== Staphylococcus aureus SAUSA300_2380 – AraC effector-binding domain-containing protein [A0A0H2XHV1] ==

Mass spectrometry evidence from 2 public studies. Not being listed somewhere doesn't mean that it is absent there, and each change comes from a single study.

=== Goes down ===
6 µM L15 (5 h) vs DMSO — Staphylococcus aureus USA300 Lac (JE2) cells — 2.7-fold (n=4)
growth in milk vs growth on BHI — Staphylococcus aureus JE2 (MRSA) cultures grown on agar — quantified only in BHI (n=5)
growth in milk vs growth on bovine serum — Staphylococcus aureus JE2 (MRSA) cultures grown on agar — quantified only in Serum (n=5)

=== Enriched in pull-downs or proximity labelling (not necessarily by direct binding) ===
3 µM L15 probe vs DMSO — Staphylococcus aureus USA300 Lac (JE2) cells, UV-irradiated, biotin-clicked and streptavidin-enriched — 3.1-fold (n=4)
6 µM L15 probe vs DMSO — Staphylococcus aureus USA300 Lac (JE2) cells, UV-irradiated, biotin-clicked and streptavidin-enriched — 3.6-fold (n=4)